PF3D7_0715000 (4-nitrophenylphosphatase) in Plasmodium falciparum

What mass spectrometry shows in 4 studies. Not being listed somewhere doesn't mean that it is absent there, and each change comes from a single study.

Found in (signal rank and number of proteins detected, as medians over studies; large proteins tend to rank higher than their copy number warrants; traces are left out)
  asexual blood stage (Plasmodium falciparum with Homo sapiens) — rank 1100 of 5900 (1 study)
  stage V gametocytes — rank 670 of 2300 (1 study)
  cultured cells — rank 1500 of 3800 (2 studies, 1400 to 1700)